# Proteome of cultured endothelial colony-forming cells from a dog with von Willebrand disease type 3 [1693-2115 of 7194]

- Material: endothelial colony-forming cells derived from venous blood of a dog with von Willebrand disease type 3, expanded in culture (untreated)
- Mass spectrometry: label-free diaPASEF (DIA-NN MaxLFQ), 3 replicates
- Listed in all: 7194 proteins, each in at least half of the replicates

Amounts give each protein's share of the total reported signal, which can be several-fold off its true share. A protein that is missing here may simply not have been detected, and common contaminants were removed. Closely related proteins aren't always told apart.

symbol,protein,amount (ppm)
ATP13A1,Endoplasmic reticulum transmembrane helix translocase,110
SHOC2,Leucine-rich repeat protein SHOC-2,110
PNPLA8,Calcium-independent phospholipase A2-gamma,110
TUBGCP3,Tubulin gamma complex component 3,110
A0A8C0MIS8,Small ribosomal subunit protein mS27,110
NUP37,Nucleoporin Nup37,110
KPNA3,Importin subunit alpha,110
LRRFIP1,LRR binding FLII interacting protein 1,110
RPL29,Ribosomal protein L29,110
DYSF,Dysferlin,110
LXN,Latexin,110
LSS,Terpene cyclase/mutase family member,110
IDH1,Isocitrate dehydrogenase,110
LSM7,U6 snRNA-associated Sm-like protein LSm7,110
SEC63,Translocation protein SEC63 homolog,110
PTTG1IP,PTTG1 interacting protein,110
SRRT,Serrate RNA effector molecule homolog,110
LOC119878928,"Phytanoyl-CoA dioxygenase, peroxisomal",110
RER1,Protein RER1,110
TM9SF3,Transmembrane 9 superfamily member,110
TNPO3,Transportin-3,110
ANP32E,Acidic leucine-rich nuclear phosphoprotein 32 family member,110
GBA1,Glucosylceramidase,110
NDUFS4,"NADH dehydrogenase [ubiquinone] iron-sulfur protein 4, mitochondrial",110
MTA2,Metastasis associated 1 family member 2,110
MAP2K3,mitogen-activated protein kinase kinase,110
CAB39,Calcium binding protein 39,110
GSTM3,Glutathione S-transferase,110
PTP4A2,Protein tyrosine phosphatase 4A2,110
VWA5A,von Willebrand factor A domain-containing protein 5A,110
GNPDA1,Glucosamine-6-phosphate isomerase,110
LOC479912,Glutathione S-transferase,110
A0A8C0S3H0,Cytochrome c oxidase subunit 6C,110
BAG3,BAG family molecular chaperone regulator 3,110
POLR1C,DNA-directed RNA polymerases I and III subunit RPAC1,110
RBMS1,RNA binding motif single stranded interacting protein 1,110
SAE1,SUMO-activating enzyme subunit 1,110
SRPRB,Signal recognition particle receptor subunit beta,110
DNAJC11,DnaJ homolog subfamily C member 11,110
ATP6V1G1,V-type proton ATPase subunit G,110
ACVR1B,Activin A receptor type 1B,110
GPR89A,G protein-coupled receptor 89A,110
RAB12,Ras-related protein Rab-12,110
ZNF512,Zinc finger protein 512,110
NUP93,Nuclear pore complex protein Nup93,110
BCAP31,B-cell receptor-associated protein,110
NSFL1C,NSFL1 cofactor p47,110
SEC24D,"SEC24 homolog D, COPII coat complex component",110
NAMPT,Nicotinamide phosphoribosyltransferase,110
NFS1,Cysteine desulfurase,110
LIMA1,LIM domain and actin binding 1,110
UBE3A,Ubiquitin-protein ligase E3A,110
GNL1,Guanine nucleotide-binding protein-like 1,110
HM13,Histocompatibility minor 13,110
P4HTM,Transmembrane prolyl 4-hydroxylase,110
ARHGEF7,Rho guanine nucleotide exchange factor 7,110
LETM1,Mitochondrial proton/calcium exchanger protein,110
TOLLIP,Toll-interacting protein,110
OGA,Protein O-GlcNAcase,110
IRF2BPL,Interferon regulatory factor 2 binding protein like,110
GPIIIa,Integrin beta,110
GRN,Progranulin,110
ZNG1,Zn regulated GTPase metalloprotein activator 1,110
HMOX1,Heme oxygenase 1,110
TTLL12,Tubulin tyrosine ligase like 12,110
DR1,Protein Dr1,110
NEK9,Serine/threonine-protein kinase Nek9,110
LSM3,U6 snRNA-associated Sm-like protein LSm3,110
MRTO4,Ribosome assembly factor mrt4,110
SRRM1,Serine/arginine repetitive matrix protein 1,110
TOMM70,Mitochondrial import receptor subunit TOM70,110
ROCK1,Rho-associated protein kinase,110
CLCN6,Chloride channel protein,110
CUL5,Cullin-5,110
ACOT7,palmitoyl-CoA hydrolase,110
CRTAP,Cartilage associated protein,110
RAPGEF1,CRK SH3-binding GNRP,110
PHF19,TNF receptor-associated factor,110
ATG3,Ubiquitin-like-conjugating enzyme ATG3,110
HSD17B12,Very-long-chain 3-oxoacyl-CoA reductase,110
DERPC,DERPC proline and glycine rich nuclear protein,110
EFHD2,EF-hand domain family member D2,110
PTRH2,"Peptidyl-tRNA hydrolase 2, mitochondrial",110
GSTK1,Glutathione S-transferase kappa,110
NOL11,Nucleolar protein 11,110
CC2D1B,Coiled-coil and C2 domain-containing protein 1B,110
CYLD,Ubiquitin carboxyl-terminal hydrolase CYLD,110
TPMT,Thiopurine S-methyltransferase,110
TRADD,Tumor necrosis factor receptor type 1-associated DEATH domain protein,110
A0A8C0RSI7,Double-stranded RNA-specific adenosine deaminase,110
CHD4,Chromodomain-helicase-DNA-binding protein 4,110
PSMD9,26S proteasome non-ATPase regulatory subunit 9,110
PUF60,Poly(U)-binding-splicing factor PUF60,110
A0A8I3PJM3,Uncharacterized protein,110
SLC1A5,Amino acid transporter,110
SRPRA,Signal recognition particle receptor subunit alpha,110
GGA2,"Golgi associated, gamma adaptin ear containing, ARF binding protein 2",110
ALCAM,CD166 antigen,110
MYCBP,MYC binding protein,110
AP1M1,Adaptor related protein complex 1 subunit mu 1,110
PPP1CC,Serine/threonine-protein phosphatase,110
LOC119864881,"NADH dehydrogenase [ubiquinone] iron-sulfur protein 8, mitochondrial",110
SNX6,Sorting nexin,110
AHCTF1,AT-hook containing transcription factor 1,110
CLU,Clusterin,110
TAGLN,Transgelin,110
FHL2,Four and a half LIM domains 2,110
B2M,Beta-2-microglobulin,110
HGS,Hepatocyte growth factor-regulated tyrosine kinase substrate,110
A0A8C0P7M5,Oxysterol-binding protein,110
CPT2,"Carnitine O-palmitoyltransferase 2, mitochondrial",100
NRAS,small monomeric GTPase,100
LOC100686848,Monocarboxylate transporter 1,100
NDUFB5,"NADH dehydrogenase [ubiquinone] 1 beta subcomplex subunit 5, mitochondrial",100
GSPT2,G1 to S phase transition 2,100
NCOA5,Nuclear receptor coactivator 5,100
DHRS7,Dehydrogenase/reductase 7,100
ALDH7A1,Alpha-aminoadipic semialdehyde dehydrogenase,100
GIT1,GIT ArfGAP 1,100
SRSF10,Serine/arginine-rich splicing factor 10,100
ATP6V1C1,V-type proton ATPase subunit C,100
ARG2,Arginase,100
TMEM33,Transmembrane protein 33,100
NDUFA6,NADH dehydrogenase [ubiquinone] 1 alpha subcomplex subunit 6,100
CLIC2,Chloride intracellular channel protein,100
ALDH18A1,Delta-1-pyrroline-5-carboxylate synthase,100
ACSL4,long-chain-fatty-acid--CoA ligase,100
ALDH1L2,10-formyltetrahydrofolate dehydrogenase,100
NFKB2,Nuclear factor NF-kappa-B p100 subunit,100
ATP11A,Phospholipid-transporting ATPase,100
NDUFA5,NADH dehydrogenase [ubiquinone] 1 alpha subcomplex subunit 5,100
ACAT2,Acetyl-CoA acetyltransferase 2,100
LOC608314,U1 small nuclear ribonucleoprotein A,100
HDGFL2,Hepatoma-derived growth factor-related protein 2,100
FNDC3B,Fibronectin type III domain-containing protein 3B,100
HSBP1,Heat shock factor-binding protein 1,100
BICD2,BICD cargo adaptor 2,100
RNPS1,RNA-binding protein with serine-rich domain 1,100
ANTXR2,Anthrax toxin receptor,100
SMU1,WD40 repeat-containing protein SMU1,100
CDC42EP1,CDC42 effector protein 1,100
CELF1,CUGBP Elav-like family member 1,100
MAT2A,S-adenosylmethionine synthase,100
A0A8C0MP71,ITPR-interacting domain-containing protein,100
DIDO1,Death-inducer obliterator 1,100
DPP8,dipeptidyl-peptidase IV,100
SMARCA4,SWI/SNF related BAF chromatin remodeling complex subunit ATPase 4,100
ACACA,Acetyl-CoA carboxylase 1,100
U2SURP,U2 snRNP-associated SURP motif-containing protein,100
TBCD,Tubulin-specific chaperone D,100
CTNNBL1,Beta-catenin-like protein 1,100
CASP8,Caspase-8,100
PCCB,"Propionyl-CoA carboxylase beta chain, mitochondrial",100
DNAJA3,"DnaJ homolog subfamily A member 3, mitochondrial",100
CAD,Multifunctional protein CAD,100
PGM3,Phosphoacetylglucosamine mutase,100
ARMC8,Armadillo repeat-containing protein 8,100
SCRN2,Secernin-2,100
CSK,Tyrosine-protein kinase,100
INPP5F,SEC23-interacting protein,100
HMOX2,Heme oxygenase 1,100
ZNF326,DBIRD complex subunit ZNF326,100
FKBP7,peptidylprolyl isomerase,100
LZIC,Protein LZIC,100
SNX9,Sorting nexin,100
UBE2O,Ubiquitin conjugating enzyme E2 O,100
OGT,UDP-N-acetylglucosamine--peptide N-acetylglucosaminyltransferase 110 kDa subunit,100
LMCD1,LIM and cysteine-rich domains protein 1,100
SUMF2,Inactive C-alpha-formylglycine-generating enzyme 2,100
NENF,Neudesin,100
PPA2,inorganic diphosphatase,100
PPP1R13L,Protein phosphatase 1 regulatory subunit 13 like,100
FLOT1,Flotillin,100
A0A8C0TI33,MYG1 exonuclease,100
SLC44A1,Choline transporter-like protein,100
TRAPPC3,Trafficking protein particle complex subunit,99
PRRC1,Protein PRRC1,99
BAIAP2,BAR/IMD domain-containing adapter protein 2,99
JPT1,HN1,99
NDUFS7,"NADH dehydrogenase [ubiquinone] iron-sulfur protein 7, mitochondrial",99
UBE2L6,E2 ubiquitin-conjugating enzyme,99
EIF3I,Eukaryotic translation initiation factor 3 subunit I,99
PREB,Prolactin regulatory element-binding protein,99
GHITM,Growth hormone inducible transmembrane protein,99
ADH4,"Alcohol dehydrogenase 4 (class II), pi polypeptide",99
POLL,DNA polymerase,99
NDUFA2,NADH dehydrogenase [ubiquinone] 1 alpha subcomplex subunit 2,99
ZFYVE21,Zinc finger FYVE-type containing 21,98
PRPF40A,Pre-mRNA-processing factor 40 homolog A,98
EIF2B3,Translation initiation factor eIF2B subunit gamma,98
TSFM,"Elongation factor Ts, mitochondrial",98
DDX19A,RNA helicase,98
TCIRG1,V-type proton ATPase subunit a,98
ARL1,ADP-ribosylation factor-like protein 1,98
ACSF2,"Medium-chain acyl-CoA ligase ACSF2, mitochondrial",98
UPF1,Regulator of nonsense transcripts 1,98
DYNLT2,PHD finger protein 10,98
TSPO,Translocator protein,98
LOC119868814,WASH complex subunit 2C,98
NIFK,RRM domain-containing protein,98
NDUFB3,NADH dehydrogenase [ubiquinone] 1 beta subcomplex subunit 3,98
SMAD2,Mothers against decapentaplegic homolog,98
CASP10,Caspase 10,97
PREX1,"Phosphatidylinositol 3,4,5-trisphosphate-dependent Rac exchanger 1 protein",97
IMPDH2,Inosine-5'-monophosphate dehydrogenase,97
NIPSNAP2,Nipsnap homolog 2,97
TOM1L2,Target of myb1 like 2 membrane trafficking protein,97
GOLPH3,Golgi phosphoprotein 3,97
PARP3,Poly [ADP-ribose] polymerase,97
HMGCL,"Hydroxymethylglutaryl-CoA lyase, mitochondrial",97
A0A8C0SNN9,Basophilic leukemia-expressed protein,97
NDUFS1,"NADH-ubiquinone oxidoreductase 75 kDa subunit, mitochondrial",97
SRP54,Signal recognition particle 54 kDa protein,97
AKR7A2,Aldo-keto reductase family 7 like/pseudo,97
BOLA2B,BolA-like protein 2,97
RBM17,Splicing factor 45,97
LMNB2,Lamin-B2,97
ALKBH3,Alpha-ketoglutarate-dependent dioxygenase alkB homolog 3,97
USP4,Ubiquitin carboxyl-terminal hydrolase,97
TRIP11,Ataxin 3,97
HS1BP3,HCLS1-binding protein 3,97
ARL2,ADP-ribosylation factor-like protein 2,97
UBLCP1,Ubiquitin-like domain-containing CTD phosphatase 1,97
SEC23B,Protein transport protein SEC23,97
FABP3,Fatty acid binding protein 3,97
RBM6,RNA binding motif protein 6,96
DKC1,H/ACA ribonucleoprotein complex subunit DKC1,96
MYCT1,MYC target 1,96
POLR1G,DNA-directed RNA polymerase I subunit RPA34,96
COPS2,COP9 signalosome complex subunit 2,96
GMPS,GMP synthase [glutamine-hydrolyzing],96
LOC119874741,Splicing factor 3B subunit 6,96
SNX7,Sorting nexin 7,96
NAGK,N-acetyl-D-glucosamine kinase,96
CENPC,Centromere protein C,96
FAM98A,Family with sequence similarity 98 member A,96
EPS15,Epidermal growth factor receptor substrate 15,96
FMNL3,Formin like 3,96
UCHL3,Ubiquitin carboxyl-terminal hydrolase,96
BCAS3,BCAS3 microtubule associated cell migration factor,95
RIOK3,Serine/threonine-protein kinase RIO3,95
A0A8C0MSK4,WW domain-containing protein,95
CAMK1D,calcium/calmodulin-dependent protein kinase,95
TOMM40,Translocase of outer mitochondrial membrane 40,95
MTCH1,Mitochondrial carrier homolog 1,95
COMMD7,COMM domain containing 7,95
PUDP,Pseudouridine-5'-phosphatase,95
MECR,"Enoyl-[acyl-carrier-protein] reductase, mitochondrial",95
LBR,Delta(14)-sterol reductase LBR,95
XPO5,Exportin-5,95
CNPY4,Canopy FGF signaling regulator 4,95
TARS3,threonine--tRNA ligase,95
NAA50,N-alpha-acetyltransferase 50,95
PRCC,Proline rich mitotic checkpoint control factor,95
HNRNPLL,Heteroous nuclear ribonucleoprotein L like,94
ENSA,Alpha-endosulfine,94
GTF2F2,General transcription factor IIF subunit 2,94
SLC30A7,Zinc transporter,94
ATN1,Prolyl 3-hydroxylase 3,94
SUGT1,Protein SGT1 homolog,94
OSBPL9,Oxysterol-binding protein,94
KIF1C,Kinesin family member 1C,94
LCLAT1,Lysocardiolipin acyltransferase 1,94
RRM1,Ribonucleoside-diphosphate reductase,94
EMC3,ER membrane protein complex subunit 3,94
SMAD1,Mothers against decapentaplegic homolog,94
SULT1C4,Sulfotransferase,94
UQCRFS1,"Cytochrome b-c1 complex subunit Rieske, mitochondrial",94
MRPL3,Large ribosomal subunit protein uL3m,94
TAMM41,"Phosphatidate cytidylyltransferase, mitochondrial",94
SNRNP200,U5 small nuclear ribonucleoprotein 200 kDa helicase,94
DEGS1,Sphingolipid delta(4)-desaturase DES1,94
GAR1,H/ACA ribonucleoprotein complex subunit,94
UBL5,Ubiquitin-like protein 5,94
GCN1,Stalled ribosome sensor GCN1,94
TIGAR,"Fructose-2,6-bisphosphatase TIGAR",93
NUP54,54 kDa nucleoporin,93
NPM3,Nucleoplasmin-3,93
LONP1,"Lon protease homolog, mitochondrial",93
STAU1,Double-stranded RNA-binding protein Staufen homolog 1,93
FGD5,"FYVE, RhoGEF and PH domain containing 5",93
UBFD1,Ubiquitin domain-containing protein UBFD1,93
PCNP,PEST proteolytic signal-containing nuclear protein,93
ARHGEF2,Rho guanine nucleotide exchange factor 2,93
EDC4,Enhancer of mRNA-decapping protein 4,93
FNDC3A,Fibronectin type-III domain-containing protein 3A,93
NUP214,Nuclear pore complex protein Nup214,93
FOLH1B,Aminopeptidase NAALADL1,93
VANGL1,Vang-like protein,93
NDUFB9,NADH dehydrogenase [ubiquinone] 1 beta subcomplex subunit 9,93
POFUT1,GDP-fucose protein O-fucosyltransferase 1,93
HEXA,Beta-hexosaminidase,93
STAT3,Signal transducer and activator of transcription,93
LACTB2,Endoribonuclease LACTB2,92
CBL,E3 ubiquitin-protein ligase CBL,92
SNX29,Sorting nexin 29,92
RNF20,E3 ubiquitin protein ligase,92
ATP6V1E1,ATPase H+ transporting V1 subunit E1,92
COI,Cytochrome c oxidase subunit 1,92
QSOX2,Sulfhydryl oxidase,92
OSBPL3,Oxysterol-binding protein,92
DNAJC13,DnaJ heat shock protein family (Hsp40) member C13,92
USP9X,ubiquitinyl hydrolase 1,92
PKN1,Serine/threonine-protein kinase N1,92
TRIM33,E3 ubiquitin-protein ligase TRIM33,92
PPP6R3,Protein phosphatase 6 regulatory subunit 3,92
UBXN1,UBX domain-containing protein 1,92
EXOC5,Exocyst complex component 5,91
MPDU1,Mannose-P-dolichol utilization defect 1 protein,91
ARPP19,cAMP-regulated phosphoprotein 19,91
TBC1D17,TBC1 domain family member 17,91
ATXN10,Ataxin-10,91
CASK,Peripheral plasma membrane protein CASK,91
AUH,AU RNA binding methylglutaconyl-CoA hydratase,91
IPO4,Importin 4,91
NRBP2,Nuclear receptor-binding protein 2,91
CHADL,Chondroadherin-like protein,91
DPM1,Dolichol-phosphate mannosyltransferase subunit 1,91
GLMN,"Glomulin, FKBP associated protein",91
SFXN1,Sidoreflexin,91
CTR9,RNA polymerase-associated protein CTR9 homolog,91
SCLY,Selenocysteine lyase,90
PABPN1,Polyadenylate-binding protein 2,90
HAT1,Histone acetyltransferase type B catalytic subunit,90
ABCF1,ATP-binding cassette sub-family F member 1,90
OAS2,2'-5' oligoadenylate synthase,90
TUT1,Speckle targeted PIP5K1A-regulated poly(A) polymerase,90
ARMC10,Armadillo repeat containing 10,90
LOC476816,Folate receptor-like domain-containing protein,90
CHMP5,Charged multivesicular body protein 5,90
ARFIP1,ADP ribosylation factor interacting protein 1,90
SMARCA5,SNF2 related chromatin remodeling ATPase 5,90
DOP1B,DOP1 leucine zipper like protein B,90
BCAT2,Branched-chain-amino-acid aminotransferase,90
INTS11,Integrator complex subunit 11,90
MAT2B,Methionine adenosyltransferase 2 subunit beta,90
CDK11,cyclin-dependent kinase,89
KANK1,KN motif and ankyrin repeat domains 1,89
IDE,Insulin-degrading enzyme,89
FLT1,Vascular endothelial growth factor receptor 1,89
EPHB4,Ephrin type-B receptor 4,89
CTBS,Guanine nucleotide-binding protein subunit gamma,89
RBX1,E3 ubiquitin-protein ligase RBX1,89
ROBO4,Roundabout homolog 4,89
VPS13C,Vacuolar protein sorting 13 homolog C,89
MAGED2,MAGE family member D2,89
MIA3,Transport and Golgi organization protein 1 homolog,89
TBC1D5,TBC1 domain family member 5,89
PAPSS1,3'-phosphoadenosine 5'-phosphosulfate synthase 1,89
DOCK4,Dedicator of cytokinesis protein 4,89
PPM1A,Protein phosphatase 1A,89
COPS3,COP9 signalosome complex subunit 3,89
FN3KRP,protein-ribulosamine 3-kinase,89
SNRPB,Small nuclear ribonucleoprotein-associated protein,88
USP48,Ubiquitin carboxyl-terminal hydrolase 48,88
RAB8B,small monomeric GTPase,88
A0A8I3PP45,Uncharacterized protein,88
CIRBP,Cold-inducible RNA-binding protein,88
EXOC6,Exocyst complex component,88
NDUFB1,NADH dehydrogenase [ubiquinone] 1 beta subcomplex subunit 1,88
MKRN1,RING-type E3 ubiquitin transferase,88
SSBP3,Single stranded DNA binding protein 3,88
SKIC8,Superkiller complex protein 8,88
RHEB,GTP-binding protein Rheb,88
NBAS,NBAS subunit of NRZ tethering complex,88
ACP2,Lysosomal acid phosphatase,88
TBCB,Tubulin-folding cofactor B,88
UFSP2,Ufm1-specific protease 2,88
ERG,ETS transcription factor ERG,88
PAIP1,Polyadenylate-binding protein-interacting protein 1,87
ITM2B,Integral membrane protein 2,87
NIT2,Omega-amidase NIT2,87
ADRM1,ADRM1 26S proteasome ubiquitin receptor,87
EI24,EI24 autophagy associated transmembrane protein,87
GALNT2,Polypeptide N-acetylgalactosaminyltransferase,87
PPM1G,Protein phosphatase 1G,87
RUNDC1,RUN domain-containing protein 1,87
TGFBR2,TGF-beta receptor type-2,87
GTF2F1,Transcription initiation factor IIF subunit alpha,87
ATPAF2,ATP synthase mitochondrial F1 complex assembly factor 2,87
VAV2,Guanine nucleotide exchange factor VAV2,87
UCK2,Uridine-cytidine kinase,87
WBP4,WW domain-binding protein 4,87
ABCD3,ATP-binding cassette sub-family D member 3,87
CHCHD2,Coiled-coil-helix-coiled-coil-helix domain containing 2,86
SHMT1,Serine hydroxymethyltransferase,86
ALDH4A1,Aldehyde dehydrogenase 4 family member A1,86
HYPK,Huntingtin interacting protein K,86
ITPA,Inosine triphosphate pyrophosphatase,86
MPRIP,Myosin phosphatase Rho-interacting protein,86
SCPEP1,Carboxypeptidase,86
LOC607011,UDP-N-acetylhexosamine pyrophosphorylase-like protein 1,86
PITPNA,Phosphatidylinositol transfer protein alpha isoform,86
ZCCHC8,Zinc finger CCHC domain-containing protein 8,86
LSM1,U6 snRNA-associated Sm-like protein LSm1,86
FARSB,Phenylalanine--tRNA ligase beta subunit,86
GABARAPL2,Gamma-aminobutyric acid receptor-associated protein-like 2,86
JPT2,Jupiter microtubule associated homolog 2,85
RAB21,Ras-related protein Rab-21,85
A0A8C0YUV5,Multimerin-2,85
NUP62,Nuclear pore glycoprotein p62,85
SEH1L,Nucleoporin SEH1,85
UBE2K,Ubiquitin-conjugating enzyme E2 K,85
ARHGAP21,Rho GTPase-activating protein 21,85
UBE2Z,Ubiquitin-conjugating enzyme E2 Z,85
ARHGAP29,Rho GTPase-activating protein 29,85
NPLOC4,Nuclear protein localization protein 4 homolog,85
ATP5F1E,ATP synthase F1 subunit epsilon,85
SLC44A2,Choline transporter-like protein 2,85
HARS2,histidine--tRNA ligase,85
ACSS2,Propionate--CoA ligase,85
KDELR3,ER lumen protein-retaining receptor,85
CLINT1,Clathrin interactor 1,85
RFC1,Replication factor C subunit 1,85
ACTB,Actin beta,85
OPLAH,"5-oxoprolinase, ATP-hydrolysing",84
TFPI,Tissue factor pathway inhibitor,84
KIF3A,Kinesin-like protein,84
ALDOC,Fructose-bisphosphate aldolase,84
PRKAA1,5'-AMP-activated protein kinase catalytic subunit alpha-1,84
EPS15L1,Epidermal growth factor receptor substrate 15-like 1,84
ECHDC1,Ethylmalonyl-CoA decarboxylase,84
ACIN1,Apoptotic chromatin condensation inducer in the nucleus,84